# groEL (Chaperonin GroEL), Staphylococcus aureus [Q2FWN4]

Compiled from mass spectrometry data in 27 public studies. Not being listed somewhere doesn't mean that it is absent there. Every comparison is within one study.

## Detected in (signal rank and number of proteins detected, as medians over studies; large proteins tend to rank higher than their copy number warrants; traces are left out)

cultured cells; rank 100 of 1300 (22 studies, middle half 70 to 160)

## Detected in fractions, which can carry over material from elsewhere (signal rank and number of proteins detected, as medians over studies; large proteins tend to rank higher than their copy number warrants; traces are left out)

cultured cells, cell surface; rank 60 of 560 (3 studies, 43 to 78)
cultured cells, cytoplasm; rank 81 of 730 (1 study)
cultured cells, insoluble fraction; rank 82 of 600 (1 study)
cultured cells, culture medium; rank 96 of 590 (3 studies, 75 to 170)

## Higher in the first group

Staphylococcus aureus USA300 Lac (JE2) cells | 6 µM L15 (5 h) vs DMSO | 4.3× (n=4)
cells of Staphylococcus aureus USA300 LAC grown in TSB | 16 h vs 3 h of growth | 1.6× (n=4)
Staphylococcus aureus JE2 (MRSA) cultures grown on agar | growth on bovine serum vs growth on BHI | 1.5× (n=5)

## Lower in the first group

ciprofloxacin-sensitive Staphylococcus aureus (strain NCTC 8325 background) | A549 cell infection environment vs TSB medium | 1.5× (n=3)
ciprofloxacin-resistant Staphylococcus aureus (strain NCTC 8325 background) vs ciprofloxacin-sensitive Staphylococcus aureus (strain NCTC 8325 background) | ciprofloxacin-resistant vs ciprofloxacin-sensitive strain, both in TSB medium | 1.5× (n=3)
secreted proteins from Staphylococcus aureus USA300 LAC cultures grown in TSB | 6 h vs 3 h of growth | 1.5× (n=4)
Staphylococcus aureus JE2 (MRSA) cultures grown on agar | growth in milk vs growth on bovine serum | 1.9× (n=5)

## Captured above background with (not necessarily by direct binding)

activity-based probe pull-downs from Staphylococcus aureus cells | ABP2 probe (5 uM) vs DMSO | 2.2× (n=3)
activity-based probe pull-downs from Staphylococcus aureus cells | ABP4 probe (5 uM) vs DMSO | 2× (n=3)

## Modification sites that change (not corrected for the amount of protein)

T385 phosphorylation (Q2FWN4): Staphylococcus aureus cultures exposed to acidic DMEM | stp deletion vs wild type | quantified only in wild type (n=4)